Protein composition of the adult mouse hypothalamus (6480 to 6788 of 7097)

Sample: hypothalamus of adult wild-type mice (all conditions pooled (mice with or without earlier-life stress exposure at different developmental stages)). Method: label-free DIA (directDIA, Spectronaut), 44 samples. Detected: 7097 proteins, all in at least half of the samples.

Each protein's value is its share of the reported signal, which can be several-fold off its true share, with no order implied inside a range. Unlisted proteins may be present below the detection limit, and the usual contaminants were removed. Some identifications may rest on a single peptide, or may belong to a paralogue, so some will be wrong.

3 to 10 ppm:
A1bg – Alpha-1B-glycoprotein
Abca9 – ATP-binding cassette sub-family A member 9
Abcd4 – Lysosomal cobalamin transporter ABCD4
Ahctf1 – Protein ELYS
Akap11 – A kinase anchor protein 11
Aldh16a1 – Aldehyde dehydrogenase family 16 member A1
Alkbh1 – Nucleic acid dioxygenase ALKBH1
Alkbh3 – Alpha-ketoglutarate-dependent dioxygenase alkB homolog 3
Amot – Angiomotin
Ankrd13c – Ankyrin repeat domain-containing protein 13C
Arap2 – Arf-GAP with Rho-GAP domain, ANK repeat and PH domain-containing protein 2
Arhgef26 – Rho guanine nucleotide exchange factor 26
Armc9 – LisH domain-containing protein ARMC9
Asb6 – Ankyrin repeat and SOCS box protein 6
Asic2 – Acid-sensing ion channel 2
Atp13a3 – Polyamine-transporting ATPase 13A3
Bccip – BRCA2 and CDKN1A-interacting protein
Bpifa1 – BPI fold-containing family A member 1
Bpifa2 – BPI fold-containing family A member 2
Brcc3/Brcc3dc – Lys-63-specific deubiquitinase BRCC36
Brd4 – Bromodomain-containing protein 4
Btf3 – Transcription factor BTF3
Calca – Calcitonin
Camk2n2 – Calcium/calmodulin-dependent protein kinase II inhibitor 2
Camta1/Camta2 – Calmodulin-binding transcription activator 1
Casq1 – Calsequestrin-1
Cbr2 – Carbonyl reductase [NADPH] 2
Ccdc149 – Coiled-coil domain containing 149
Ccdc28b – Coiled-coil domain-containing protein 28B
Ccdc50 – Coiled-coil domain-containing protein 50
Cdc40 – Pre-mRNA-processing factor 17
Cdk13 – Cyclin-dependent kinase 13
Cep131 – Centrosomal protein of 131 kDa
Cep295 – Centrosomal protein of 295 kDa
Chchd1 – Small ribosomal subunit protein mS37
Chrm2 – Muscarinic acetylcholine receptor M2
Chst12 – Carbohydrate sulfotransferase 12
Cnn1 – Calponin-1
Coa6 – Cytochrome c oxidase assembly factor 6 homolog
Col14a1 – Collagen alpha-1(XIV) chain
Col6a2 – Collagen alpha-2(VI) chain
Cox7a1 – Cytochrome c oxidase subunit 7A1, mitochondrial
Cox7b – Cytochrome c oxidase subunit 7B, mitochondrial
Crabp2 – Cellular retinoic acid-binding protein 2
Crip1 – Cysteine-rich protein 1
Crp – C-reactive protein
Csf1r – Macrophage colony-stimulating factor 1 receptor
Cux1 – Protein CASP
Cyb561d2 – Transmembrane reductase CYB561D2
Cybrd1 – Plasma membrane ascorbate-dependent reductase CYBRD1
Dab2 – Disabled homolog 2
Dact3 – Dapper homolog 3
Dcaf1 – DDB1- and CUL4-associated factor 1
Dcaf6 – DDB1- and CUL4-associated factor 6
Dcx – Neuronal migration protein doublecortin
Ddo – D-aspartate oxidase
Desi1 – Desumoylating isopeptidase 1
Dimt1 – Dimethyladenosine transferase
Dis3 – Exosome complex exonuclease RRP44
Dnajc18 – DnaJ homolog subfamily C member 18
Dohh – Deoxyhypusine hydroxylase
Dpcd – Protein DPCD
Dpp4 – Dipeptidyl peptidase 4
Dpyd – Dihydropyrimidine dehydrogenase [NADP(+)]
Dtnbp1 – Dysbindin
Efhd1 – EF-hand domain-containing protein D1
Eid2 – EP300-interacting inhibitor of differentiation 2
Elp5 – Elongator complex protein 5
Ep400 – E1A-binding protein p400
Eps8l1 – Epidermal growth factor receptor kinase substrate 8-like protein 1
Ero1b – ERO1-like protein beta
F12 – Coagulation factor XII
F8a1 – 40-kDa huntingtin-associated protein
Fabp4 – Fatty acid-binding protein, adipocyte
Fam221a – Protein FAM221A
Fam81a – Protein FAM81A
Fbxo25 – F-box only protein 25
Fbxo9 – F-box only protein 9
Fcer1g – High affinity immunoglobulin epsilon receptor subunit gamma
Fem1al/Fem1aa – Protein fem-1 homolog A-like
Fgfr2 – Fibroblast growth factor receptor
Fhl3 – Four and a half LIM domains protein 3
Flcn – Folliculin
Foxo3 – Forkhead box protein O3
Frmpd4 – FERM and PDZ domain-containing protein 4
Fundc1 – FUN14 domain-containing protein 1
Fut8 – Alpha-(1,6)-fucosyltransferase
Fv1 – Friend virus susceptibility protein 1
Fxyd7 – FXYD domain-containing ion transport regulator 7
Gabpa – GA-binding protein alpha chain
Gabrg3 – Gamma-aminobutyric acid receptor subunit gamma-3
Gas2l1 – GAS2-like protein 1
Gatad2a – Transcriptional repressor p66 alpha
Gbp6 – Guanylate-binding protein 6
Gcc1 – GRIP and coiled-coil domain-containing protein 1
Gck – Hexokinase-4
Gemin2 – Gem-associated protein 2
Gh1 – Somatotropin
Gkap1 – G kinase-anchoring protein 1
Gmip – GEM-interacting protein
Gnb4 – Guanine nucleotide-binding protein subunit beta-4
Gpn2 – GPN-loop GTPase 2
Gramd2b – GRAM domain-containing protein 2B
Grb14 – Growth factor receptor-bound protein 14
Grwd1 – Glutamate-rich WD repeat-containing protein 1
Gtf3c2 – General transcription factor 3C polypeptide 2
H2-K1 – H-2 class I histocompatibility antigen, K-B alpha chain
H3-5/H3c1/H3c2/… – Histone H3.3C
Hcfc2 – Host cell factor 2
Hck – Tyrosine-protein kinase HCK
Hcls1 – Hematopoietic lineage cell-specific protein
Hmgn2 – Non-histone chromosomal protein HMG-17
Ifi47 – GTP-binding protein
Ift172 – Intraflagellar transport protein 172 homolog
Ighv4-1 – Immunoglobulin heavy variable 4-1
Igkv5-39 – Immunoglobulin kappa variable 5-39
Igkv6-25 – Immunoglobulin kappa chain variable 6-25
Ikbip – Inhibitor of nuclear factor kappa-B kinase-interacting protein
Imp3 – U3 small nucleolar ribonucleoprotein protein IMP3
Inafm2 – InaF motif containing 2
Inpp5e – Phosphatidylinositol polyphosphate 5-phosphatase type IV
Inppl1 – Phosphatidylinositol 3,4,5-trisphosphate 5-phosphatase 2
Ints4 – Integrator complex subunit 4
Ipo8 – Importin-8
Irf2bpl – Probable E3 ubiquitin-protein ligase IRF2BPL
Itfg2 – KICSTOR complex protein ITFG2
Itpr2 – Inositol 1,4,5-trisphosphate-gated calcium channel ITPR2
Jcad – Junctional cadherin 5-associated protein
Kat7 – Histone acetyltransferase KAT7
Kcnj13 – Inward rectifier potassium channel 13
Kcnn3 – Small conductance calcium-activated potassium channel protein 3
Kctd3 – BTB/POZ domain-containing protein KCTD3
Kiaa1671 – Uncharacterized protein KIAA1671
Kif1c – Kinesin-like protein KIF1C
Kirrel3 – Kin of IRRE-like protein 3
Klhl3 – Kelch-like protein 3
Kpna4 – Importin subunit alpha-3
Kti12 – Protein KTI12 homolog
Lsg1 – Large subunit GTPase 1 homolog
Lss – Lanosterol synthase
Map3k20 – Mitogen-activated protein kinase kinase kinase 20
Mapk4 – Mitogen-activated protein kinase 4
Mapkap1 – Target of rapamycin complex 2 subunit MAPKAP1
Mast3 – non-specific serine/threonine protein kinase
Max – Protein max
Mb – Myoglobin
Mdn1 – Midasin
Meak7 – MTOR-associated protein MEAK7
Med1 – Mediator of RNA polymerase II transcription subunit 1
Med23 – Mediator of RNA polymerase II transcription subunit 23
Med30 – Mediator of RNA polymerase II transcription subunit 30
Metap1d – Methionine aminopeptidase 1D, mitochondrial
Mettl15 – 12S rRNA N(4)-cytidine methyltransferase METTL15
Mfge8 – Lactadherin
Mfsd10 – Major facilitator superfamily domain-containing protein 10
Mgarp – Protein MGARP
Mgat1 – Alpha-1,3-mannosyl-glycoprotein 2-beta-N-acetylglucosaminyltransferase
Micall2 – MICAL-like protein 2
Mindy3 – Ubiquitin carboxyl-terminal hydrolase MINDY-3
Mlf1 – Myeloid leukemia factor 1
Mlh1 – DNA mismatch repair protein Mlh1
Mme – Neprilysin
Mmp9 – Matrix metalloproteinase-9
Mrc2 – C-type mannose receptor 2
Mrpl17 – Large ribosomal subunit protein bL17m
Mrpl35 – Large ribosomal subunit protein bL35m
Mrpl58 – Large ribosomal subunit protein mL62
Mrps14 – Small ribosomal subunit protein uS14m
Mtrr – Methionine synthase reductase
Mxra7 – Matrix-remodeling-associated protein 7
Mybpc2 – Myosin-binding protein C, fast-type
Myh2 – Myosin-2
Myo1e – Unconventional myosin-Ie
Myo9b – Unconventional myosin-IXb
Myom2 – Myomesin 2
Myoz1 – Myozenin-1
Neb – Nebulin
Neu3 – Sialidase-3
Nfx1 – Transcriptional repressor NF-X1
Nhsl2 – NHS-like protein 2
Nipbl – Nipped-B-like protein
Nkrf – NF-kappa-B-repressing factor
Nmi – N-myc-interactor
Nol11 – Nucleolar protein 11
Nrm – Nurim
Nrsn1 – Neurensin-1
Nsg1 – Neuronal vesicle trafficking-associated protein 1
Nsun6 – tRNA (cytosine(72)-C(5))-methyltransferase NSUN6
Nvl – Nuclear valosin-containing protein-like
P01643 – Ig kappa chain V-V region MOPC 173
P01654 – Ig kappa chain V-III region PC 2880/PC 1229
P01786 – Ig heavy chain V region MOPC 47A
P01843 – Ig lambda-1 chain C region
Padi1 – Protein-arginine deiminase type-1
Palm3 – Paralemmin-3
Pank1 – Pantothenate kinase 1
Paqr4 – Progestin and adipoQ receptor family member 4
Parp1 – Poly [ADP-ribose] polymerase
Pcp4l1 – Purkinje cell protein 4-like protein 1
Pde7b – 3',5'-cyclic-AMP phosphodiesterase 7B
Pdgfra – Platelet-derived growth factor receptor alpha
Pecr – Peroxisomal trans-2-enoyl-CoA reductase
Pes1 – Pescadillo homolog
Pglyrp2 – N-acetylmuramoyl-L-alanine amidase
Phf10 – PHD finger protein 10
Phlda1 – Pleckstrin homology-like domain family A member 1
Pigb – GPI alpha-1,2-mannosyltransferase 3
Plekha7 – Pleckstrin homology domain-containing family A member 7
Plxdc2 – Plexin domain-containing protein 2
Polr3c – DNA-directed RNA polymerase III subunit RPC3
Ppfibp1 – Liprin-beta-1
Ppfibp2 – Liprin-beta-2
Ppip5k2 – Inositol hexakisphosphate and diphosphoinositol-pentakisphosphate kinase 2
Ppp1r16b – Protein phosphatase 1 regulatory inhibitor subunit 16B
Prss3b – trypsin
Ptprr – Receptor-type tyrosine-protein phosphatase R
Q80WR5 – UPF0688 protein C1orf174 homolog
Q8C5K5 – Uncharacterized protein CXorf38 homolog
Rad50 – DNA repair protein RAD50
Radil – Ras-associating and dilute domain-containing protein
Ralgds/Rgl2 – Ral guanine nucleotide dissociation stimulator
Rapgef3 – Rap guanine nucleotide exchange factor 3
Rasgrp1 – RAS guanyl-releasing protein 1
Raver1 – Ribonucleoprotein PTB-binding 1
Rbks – Ribokinase
Rbm27 – RNA-binding protein 27
Rbm33 – RNA-binding protein 33
Rcn3 – Reticulocalbin-3
Rexo4 – RNA exonuclease 4
Rimkla – N-acetylaspartylglutamate synthase A
Rpp38 – Ribonuclease P protein subunit p38
Rps12 – Small ribosomal subunit protein eS12
Rsph1 – Radial spoke head 1 homolog
Rsrc1 – Serine/Arginine-related protein 53
S100a5 – Protein S100-A5
Saa4 – Serum amyloid A-4 protein
Safb2 – Scaffold attachment factor B2
Sanbr – SANT and BTB domain regulator of class switch recombination
Scamp2 – Secretory carrier-associated membrane protein 2
Sdc2 – Syndecan-2
Selenbp2 – Methanethiol oxidase
Selenop – Selenoprotein P
Sema6a – Semaphorin-6A
Serhl – Serine hydrolase-like protein
Sgcd – Delta-sarcoglycan
Sh2d3c – SH2 domain-containing protein 3C
Sharpin – Sharpin
Shb – SH2 domain-containing adapter protein B
Shf – Src homology 2 domain containing F
Shq1 – Protein SHQ1 homolog
Sidt1 – SID1 transmembrane family member 1
Slc15a2 – Solute carrier family 15 member 2
Slc35a2 – UDP-galactose translocator
Slc36a4 – Neutral amino acid uniporter 4
Slc4a7 – Sodium bicarbonate cotransporter 3
Slc5a7 – High affinity choline transporter 1
Slc6a12 – Sodium- and chloride-dependent betaine transporter
Slc6a13 – Sodium- and chloride-dependent GABA transporter 2
Slc6a20b/Slc6a20a – Sodium- and chloride-dependent transporter XTRP3B
Slitrk4 – SLIT and NTRK-like protein 4
Smc6 – Structural maintenance of chromosomes protein 6
Smpdl3b – Acid sphingomyelinase-like phosphodiesterase 3b
Sphk1 – Sphingosine kinase 1
Sphkap – A-kinase anchor protein SPHKAP
Sptlc1 – Serine palmitoyltransferase 1
Srp19 – Signal recognition particle 19 kDa protein
St3gal5 – Lactosylceramide alpha-2,3-sialyltransferase
Stard3 – StAR-related lipid transfer protein 3
Suco – SUN domain-containing ossification factor
Synpr – Synaptoporin
Syvn1 – E3 ubiquitin-protein ligase synoviolin
Taf5l – TAF5-like RNA polymerase II p300/CBP-associated factor-associated factor 65 kDa subunit 5L
Tbc1d12 – TBC1 domain family member 12
Tbc1d8 – TBC1 domain family member 8
Tceal6 – Transcription elongation factor A (SII)-like 6
Telo2 – Telomere length regulation protein TEL2 homolog
Tlk2 – Serine/threonine-protein kinase tousled-like 2
Tma16 – Translation machinery-associated protein 16
Tmem184c – Transmembrane protein 184C
Tmem200c – Transmembrane protein 200C
Tmem47 – Transmembrane protein 47
Tmem63a – Mechanosensitive cation channel TMEM63A
Tmppe – Transmembrane protein with metallophosphoesterase domain
Tor1aip2 – Torsin-1A-interacting protein 2
Treml1 – Trem-like transcript 1 protein
Trim21 – E3 ubiquitin-protein ligase TRIM21
Tspan15 – Tetraspanin-15
Ttc39a – Tetratricopeptide repeat protein 39A
Tubgcp5 – Gamma-tubulin complex component 5
Tulp4 – Tubby-related protein 4
Tvp23a – Golgi apparatus membrane protein TVP23 homolog
Tyro3 – Tyrosine-protein kinase receptor TYRO3
Tyw3 – tRNA wybutosine-synthesizing protein 3 homolog
Ulk1 – Serine/threonine-protein kinase ULK1
Usp48 – Ubiquitin carboxyl-terminal hydrolase 48
Usp54 – Ubiquitin carboxyl-terminal hydrolase 54
Uxt – Protein UXT
Vangl1 – Vang-like protein 1
Vrk1 – Serine/threonine-protein kinase VRK1
Wac – WW domain-containing adapter protein with coiled-coil
Wtap – Pre-mRNA-splicing regulator WTAP
Xdh – Xanthine dehydrogenase/oxidase
Zc3h4 – Zinc finger CCCH domain-containing protein 4
Zc3hav1 – Zinc finger CCCH-type antiviral protein 1
Zc3hav1l – Zinc finger CCCH-type antiviral protein 1-like
Zfp13 – Transcriptional repressor Rhit
Zfp612 – Zinc finger protein 612
Znf148 – Zinc finger protein 148
Znf532 – Zinc finger protein 532